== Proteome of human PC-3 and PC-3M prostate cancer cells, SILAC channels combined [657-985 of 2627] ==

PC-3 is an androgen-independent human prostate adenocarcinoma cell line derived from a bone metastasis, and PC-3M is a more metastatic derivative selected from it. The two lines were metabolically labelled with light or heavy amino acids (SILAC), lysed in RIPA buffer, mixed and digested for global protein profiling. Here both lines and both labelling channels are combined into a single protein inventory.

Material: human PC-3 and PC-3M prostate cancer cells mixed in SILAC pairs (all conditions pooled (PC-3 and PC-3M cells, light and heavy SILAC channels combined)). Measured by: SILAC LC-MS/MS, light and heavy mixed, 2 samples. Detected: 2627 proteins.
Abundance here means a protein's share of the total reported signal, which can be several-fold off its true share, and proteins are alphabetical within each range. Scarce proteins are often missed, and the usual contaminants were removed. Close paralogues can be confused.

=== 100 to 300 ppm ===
Gene	Description
ABCF2	ATP-binding cassette sub-family F member 2
ACADVL	Very long-chain specific acyl-CoA dehydrogenase, mitochondrial
ACBD3	Golgi resident protein GCP60
ADAR	Double-stranded RNA-specific adenosine deaminase
AGR2	Anterior gradient protein 2 homolog
AHNAK2	Protein AHNAK2
AK2	Adenylate kinase 2, mitochondrial
AP2A1	AP-2 complex subunit alpha-1
AP2M1	AP-2 complex subunit mu
AP3D1	AP-3 complex subunit delta-1
APEH	Acylamino-acid-releasing enzyme
APRT	Adenine phosphoribosyltransferase
ARF6	ADP-ribosylation factor 6
ASNS	Asparagine synthetase [glutamine-hydrolyzing]
ATP5F1C	ATP synthase F(1) complex subunit gamma, mitochondrial
BCAP31	B-cell receptor-associated protein 31
BCLAF1	Bcl-2-associated transcription factor 1
BLVRA	Biliverdin reductase A
BOP1	Ribosome biogenesis protein BOP1
CDC42	Cell division control protein 42 homolog
CDC5L	Cell division cycle 5-like protein
CHCHD3	MICOS complex subunit MIC19
CHD4	Chromodomain-helicase-DNA-binding protein 4
CLIC4	Chloride intracellular channel protein 4
CMPK1	UMP-CMP kinase
CNBP	CCHC-type zinc finger nucleic acid binding protein
COPZ1	Coatomer subunit zeta-1
COX4I1	Cytochrome c oxidase subunit 4 isoform 1, mitochondrial
CRYZ	Quinone oxidoreductase
CSNK2A1/CSNK2A3	Casein kinase II subunit alpha
CYB5R3	NADH-cytochrome b5 reductase 3
CYC1	Cytochrome c1, heme protein, mitochondrial
CYRIB	CYFIP-related Rac1 interactor B
DDX18	ATP-dependent RNA helicase DDX18
DDX23	Probable ATP-dependent RNA helicase DDX23
DDX46	Probable ATP-dependent RNA helicase DDX46
DHCR7	7-dehydrocholesterol reductase
DNAJB1	DnaJ homolog subfamily B member 1
DNAJC13	DnaJ homolog subfamily C member 13
DNMT1	DNA (cytosine-5)-methyltransferase 1
DPYSL3	Dihydropyrimidinase-related protein 3
ECHS1	Enoyl-CoA hydratase, mitochondrial
EHD4	EH domain-containing protein 4
EIF1AX/EIF1AY	Eukaryotic translation initiation factor 1A, X-chromosomal
EIF2A	Eukaryotic translation initiation factor 2A
EIF3E	Eukaryotic translation initiation factor 3 subunit E
EIF3F	Eukaryotic translation initiation factor 3 subunit F
ELOB	Elongin-B
EPHX1	Epoxide hydrolase 1
ERO1A	ERO1-like protein alpha
ESD	S-formylglutathione hydrolase
ETFA	Electron transfer flavoprotein subunit alpha, mitochondrial
FEN1	Flap endonuclease 1
GET3	ATPase GET3
GLOD4	Glyoxalase domain-containing protein 4
GLRX3	Glutaredoxin-3
GNB2/GNB4	Guanine nucleotide-binding protein G(I)/G(S)/G(T) subunit beta-2
GNPDA1	Glucosamine-6-phosphate deaminase 1
GNPDA2	Glucosamine-6-phosphate deaminase 2
GNPNAT1	Glucosamine 6-phosphate N-acetyltransferase
HACD3	Very-long-chain (3R)-3-hydroxyacyl-CoA dehydratase 3
HARS1	Histidine--tRNA ligase, cytoplasmic
HLA-A	HLA class I histocompatibility antigen, A alpha chain
HMGB1/HMGB1P1	High mobility group protein B1
IDH1	Isocitrate dehydrogenase [NADP] cytoplasmic
IGF2BP2	Insulin-like growth factor 2 mRNA-binding protein 2
ITGB4	Integrin beta-4
LETM1	Mitochondrial proton/calcium exchanger protein
LRRC47	Leucine-rich repeat-containing protein 47
MAGOHB	Protein mago nashi homolog 2
MCM5	DNA replication licensing factor MCM5
MCM6	DNA replication licensing factor MCM6
MCTS1	Malignant T-cell-amplified sequence 1
NANS	N-acetylneuraminate-9-phosphate synthase
NIFK	MKI67 FHA domain-interacting nucleolar phosphoprotein
NIT2	Omega-amidase NIT2
NUDCD1	NudC domain-containing protein 1
OAT	Ornithine aminotransferase, mitochondrial
OSBP	Oxysterol-binding protein 1
OTUB1	Ubiquitin thioesterase OTUB1
PAK2	Serine/threonine-protein kinase PAK 2
PDHA1	Pyruvate dehydrogenase E1 component subunit alpha, somatic form, mitochondrial
PES1	Pescadillo homolog
PFDN2	Prefoldin subunit 2
PFN2	Profilin-2
PLOD1	Procollagen-lysine,2-oxoglutarate 5-dioxygenase 1
PNPT1	Polyribonucleotide nucleotidyltransferase 1, mitochondrial
POLR1C	DNA-directed RNA polymerases I and III subunit RPAC1
PPP2R2A	Serine/threonine-protein phosphatase 2A 55 kDa regulatory subunit B alpha isoform
PREP	Prolyl endopeptidase
PRKACA/PRKACB	cAMP-dependent protein kinase catalytic subunit alpha
PSMA1	Proteasome subunit alpha type-1
PSME1	Proteasome activator complex subunit 1
PSPC1	Paraspeckle component 1
RAB1A	Ras-related protein Rab-1A
RAB21	Ras-related protein Rab-21
RAB2A/RAB2B	Ras-related protein Rab-2A
RBBP7	Histone-binding protein RBBP7
RBM25	RNA-binding protein 25
RHOC	Rho-related GTP-binding protein RhoC
RPL32	Large ribosomal subunit protein eL32
RPS6KA3	Ribosomal protein S6 kinase alpha-3
RRM1	Ribonucleoside-diphosphate reductase large subunit
RRP9	U3 small nucleolar RNA-interacting protein 2
SARNP	SAP domain-containing ribonucleoprotein
SARS1	Serine--tRNA ligase, cytoplasmic
SART3	Spliceosome associated factor 3, U4/U6 recycling protein
SEC31A	Protein transport protein Sec31A
SLC16A1	Monocarboxylate transporter 1
SLC16A3	Monocarboxylate transporter 4
SMC3	Structural maintenance of chromosomes protein 3
SNRPD2	Small nuclear ribonucleoprotein Sm D2
SRC	Proto-oncogene tyrosine-protein kinase Src
SRRT	Serrate RNA effector molecule homolog
SRSF9	Serine/arginine-rich splicing factor 9
ST13/ST13P4/ST13P5	Hsc70-interacting protein
STAT1	Signal transducer and activator of transcription 1-alpha/beta
STMN1	Stathmin
TFG	Protein TFG
TM9SF2	Transmembrane 9 superfamily member 2
TMEM263	Transmembrane protein 263
TMEM43	Transmembrane protein 43
TMX1	Thioredoxin-related transmembrane protein 1
TOMM34	Mitochondrial import receptor subunit TOM34
TRMT10C	tRNA methyltransferase 10 homolog C
TUBB3	Tubulin beta-3 chain
UBA6	Ubiquitin-like modifier-activating enzyme 6
UBAP2L	Ubiquitin-associated protein 2-like
UBE2O	(E3-independent) E2 ubiquitin-conjugating enzyme
UQCRC2	Cytochrome b-c1 complex subunit 2, mitochondrial
USP7	Ubiquitin carboxyl-terminal hydrolase 7
WDHD1	WD repeat and HMG-box DNA-binding protein 1
WDR12	Ribosome biogenesis protein WDR12
WDR3	WD repeat-containing protein 3
XPOT	Exportin-T
YWHAG	14-3-3 protein gamma

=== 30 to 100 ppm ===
Gene	Protein
ACIN1	Apoptotic chromatin condensation inducer in the nucleus
ACOT9	Acyl-coenzyme A thioesterase 9, mitochondrial
ADSS2	Adenylosuccinate synthetase isozyme 2
AGPS	Alkyldihydroxyacetonephosphate synthase, peroxisomal
AIMP1	Aminoacyl tRNA synthase complex-interacting multifunctional protein 1
AIP	AH receptor-interacting protein
ALDH3A2	Aldehyde dehydrogenase family 3 member A2
ANXA4	Annexin A4
ARHGAP29	Rho GTPase-activating protein 29
ARL1	ADP-ribosylation factor-like protein 1
ATAD3A	ATPase family AAA domain-containing protein 3A
ATP2B1	Plasma membrane calcium-transporting ATPase 1
ATP6V1A	V-type proton ATPase catalytic subunit A
BLVRB	Flavin reductase (NADPH)
BMS1	Ribosome biogenesis protein BMS1 homolog
BOLA2	BolA-like protein 2
BRIX1	Ribosome biogenesis protein BRX1 homolog
BTF3	Transcription factor BTF3
BZW2	eIF5-mimic protein 1
CAPG	Macrophage-capping protein
CAPN1	Calpain-1 catalytic subunit
CARS1	Cysteine--tRNA ligase, cytoplasmic
CAST	Calpastatin
CEP170	Centrosomal protein of 170 kDa
CLUH	Clustered mitochondria protein homolog
CMBL	Carboxymethylenebutenolidase homolog
CNDP2	Cytosolic non-specific dipeptidase
COLGALT1	Procollagen galactosyltransferase 1
CORO1B	Coronin-1B
CPT1A	Carnitine O-palmitoyltransferase 1, liver isoform
CTBP2	C-terminal-binding protein 2
CTNND1	Catenin delta-1
CYFIP1	Cytoplasmic FMR1-interacting protein 1
DDX19A/DDX19B	ATP-dependent RNA helicase DDX19A
DDX27	Probable ATP-dependent RNA helicase DDX27
DDX39A	ATP-dependent RNA helicase DDX39A
DDX6	Probable ATP-dependent RNA helicase DDX6
DEK	Protein DEK
DIS3	Exosome complex exonuclease RRP44
DNAJC11	DnaJ homolog subfamily C member 11
DPYSL2	Dihydropyrimidinase-related protein 2
DRG1	Developmentally-regulated GTP-binding protein 1
EBNA1BP2	Probable rRNA-processing protein EBP2
ECI2	Enoyl-CoA delta isomerase 2
ECPAS	Proteasome adapter and scaffold protein ECM29
EEF1A2	Elongation factor 1-alpha 2
EIF3J	Eukaryotic translation initiation factor 3 subunit J
EIF4B	Eukaryotic translation initiation factor 4B
ELAC2	Zinc phosphodiesterase ELAC protein 2
EMC1	ER membrane protein complex subunit 1
ENAH	Protein enabled homolog
EPB41L2	Band 4.1-like protein 2
ERP29	Endoplasmic reticulum resident protein 29
FDPS	Farnesyl pyrophosphate synthase
FHL1	Four and a half LIM domains protein 1
FLII	Protein flightless-1 homolog
GATD3	Glutamine amidotransferase-like class 1 domain-containing protein 3, mitochondrial
GBE1	1,4-alpha-glucan-branching enzyme
GGCT	Gamma-glutamylcyclotransferase
GLS	Glutaminase kidney isoform, mitochondrial
GLUD1/GLUD2	Glutamate dehydrogenase 1, mitochondrial
GNAS	Guanine nucleotide-binding protein G(s) subunit alpha isoforms short
GOT1	Aspartate aminotransferase, cytoplasmic
GPD2	Glycerol-3-phosphate dehydrogenase, mitochondrial
GRPEL1	GrpE protein homolog 1, mitochondrial
GSDMD	Gasdermin-D
GTF2F1	General transcription factor IIF subunit 1
GTPBP4	GTP-binding protein 4
HAT1	Histone acetyltransferase type B catalytic subunit
HCFC1	Host cell factor 1
HMGB2	High mobility group protein B2
IDH2	Isocitrate dehydrogenase [NADP], mitochondrial
ISOC1	Isochorismatase domain-containing protein 1
KHDRBS1	KH domain-containing, RNA-binding, signal transduction-associated protein 1
L3HYPDH	Trans-3-hydroxy-L-proline dehydratase
LAP3	Cytosol aminopeptidase
LMO7	LIM domain only protein 7
LUC7L3	Luc7-like protein 3
MAPRE1	Microtubule-associated protein RP/EB family member 1
MCM4	DNA replication licensing factor MCM4
MRTO4	mRNA turnover protein 4 homolog
MSH6	DNA mismatch repair protein Msh6
MTREX	Exosome RNA helicase MTR4
MYH10	Myosin-10
MYL6	Myosin light polypeptide 6
MYO1C	Unconventional myosin-Ic
NAA10	N-alpha-acetyltransferase 10
NAA50	N-alpha-acetyltransferase 50
NCBP1	Nuclear cap-binding protein subunit 1
NDUFS1	NADH-ubiquinone oxidoreductase 75 kDa subunit, mitochondrial
NIBAN2	Protein Niban 2
NMT1	Glycylpeptide N-tetradecanoyltransferase 1
NRDC	Nardilysin
NUP93	Nuclear pore complex protein Nup93
OXSR1	Serine/threonine-protein kinase OSR1
PAFAH1B1	Platelet-activating factor acetylhydrolase IB subunit beta
PCMT1	Protein-L-isoaspartate(D-aspartate) O-methyltransferase
PDCD11	Protein RRP5 homolog
PGLS	6-phosphogluconolactonase
PGM5	Phosphoglucomutase-like protein 5
PITRM1	Presequence protease, mitochondrial
PLRG1	Pleiotropic regulator 1
PNN	Pinin
POP1	Ribonucleases P/MRP protein subunit POP1
PPAT	Amidophosphoribosyltransferase
PPM1G	Protein phosphatase 1G
PPP1CA	Serine/threonine-protein phosphatase PP1-alpha catalytic subunit
PPP1CC	Serine/threonine-protein phosphatase PP1-gamma catalytic subunit
PRKAR2A	cAMP-dependent protein kinase type II-alpha regulatory subunit
PRPF4	U4/U6 small nuclear ribonucleoprotein Prp4
PRPF6	Pre-mRNA-processing factor 6
PRRC2C	Protein PRRC2C
PSMB2	Proteasome subunit beta type-2
PSMC4	26S proteasome regulatory subunit 6B
PSMD13	26S proteasome non-ATPase regulatory subunit 13
PSMD4	26S proteasome non-ATPase regulatory subunit 4
PSMD5	26S proteasome non-ATPase regulatory subunit 5
PSMD7	26S proteasome non-ATPase regulatory subunit 7
PTK2	Focal adhesion kinase 1
PTPN1	Tyrosine-protein phosphatase non-receptor type 1
RAB10	Ras-related protein Rab-10
RAB18	Ras-related protein Rab-18
RAB5B	Ras-related protein Rab-5B
RAC2	Ras-related C3 botulinum toxin substrate 2
RANBP1	Ran-specific GTPase-activating protein
RANBP3	Ran-binding protein 3
RBM3	RNA-binding protein 3
RBM8A	RNA-binding protein 8A
RCN1	Reticulocalbin-1
RECQL	ATP-dependent DNA helicase Q1
RPA1	Replication protein A 70 kDa DNA-binding subunit
S100A6	Protein S100-A6
SACM1L	Phosphatidylinositol-3-phosphatase SAC1
SART1	U4/U6.U5 tri-snRNP-associated protein 1
SBDS	Ribosome maturation protein SBDS
SCAMP3	Secretory carrier-associated membrane protein 3
SCP2	Sterol carrier protein 2
SEC61A1/SEC61A2	Protein transport protein Sec61 subunit alpha isoform 1
SEC63	Translocation protein SEC63 homolog
SF1	Splicing factor 1
SF3A3	Splicing factor 3A subunit 3
SLC25A11	Mitochondrial 2-oxoglutarate/malate carrier protein
SLC7A5	Large neutral amino acids transporter small subunit 1
SMARCA4	SWI/SNF-related matrix-associated actin-dependent regulator of chromatin subfamily A member 4
SMC1A	Structural maintenance of chromosomes protein 1A
SMC2	Structural maintenance of chromosomes protein 2
SMC4	Structural maintenance of chromosomes protein 4
SMU1	WD40 repeat-containing protein SMU1
SNRPF	Small nuclear ribonucleoprotein F
SNRPN/SNRPB	Small nuclear ribonucleoprotein-associated protein N
SNX2	Sorting nexin-2
SON	Protein SON
SRP54	Signal recognition particle subunit SRP54
SRP68	Signal recognition particle subunit SRP68
SRPK1	SRSF protein kinase 1
SRSF10/SRSF12	Serine/arginine-rich splicing factor 10
SRSF11	Serine/arginine-rich splicing factor 11
SRSF5	Serine/arginine-rich splicing factor 5
STAU1	Double-stranded RNA-binding protein Staufen homolog 1
STT3A	Dolichyl-diphosphooligosaccharide--protein glycosyltransferase subunit STT3A
SUCLA2	Succinate--CoA ligase [ADP-forming] subunit beta, mitochondrial
SUCLG1	Succinate--CoA ligase [ADP/GDP-forming] subunit alpha, mitochondrial
SUPV3L1	ATP-dependent RNA helicase SUPV3L1, mitochondrial
SURF4	Surfeit locus protein 4
TBL1XR1	F-box-like/WD repeat-containing protein TBL1XR1
TCERG1	Transcription elongation regulator 1
THOC2	THO complex subunit 2
TIA1/TIAL1	Cytotoxic granule associated RNA binding protein TIA1
TOMM40	Mitochondrial import receptor subunit TOM40 homolog
TOP2B	DNA topoisomerase 2-beta
TRA2B	Transformer-2 protein homolog beta
TRIP13	Pachytene checkpoint protein 2 homolog
TSNAX	Translin-associated protein X
TXNDC17	Thioredoxin domain-containing protein 17
UAP1	UDP-N-acetylhexosamine pyrophosphorylase
UBA2	SUMO-activating enzyme subunit 2
UBE2K	Ubiquitin-conjugating enzyme E2 K
UBE2L3	Ubiquitin-conjugating enzyme E2 L3
UBQLN1/UBQLN2	Ubiquilin-1
UBXN1	UBX domain-containing protein 1
UFM1	Ubiquitin-fold modifier 1
UGGT1	UDP-glucose:glycoprotein glucosyltransferase 1
UGP2	UTP--glucose-1-phosphate uridylyltransferase
UQCRFS1/UQCRFS1P1	Cytochrome b-c1 complex subunit Rieske, mitochondrial
USP39	Ubiquitin carboxyl-terminal hydrolase 39
USP5	Ubiquitin carboxyl-terminal hydrolase 5
VAPA	Vesicle-associated membrane protein-associated protein A
VBP1	Prefoldin subunit 3
WDR36	WD repeat-containing protein 36
YTHDF3	YTH domain-containing family protein 3
ZMPSTE24	CAAX prenyl protease 1 homolog
ZNF185	Zinc finger protein 185
ZNF326	DBIRD complex subunit ZNF326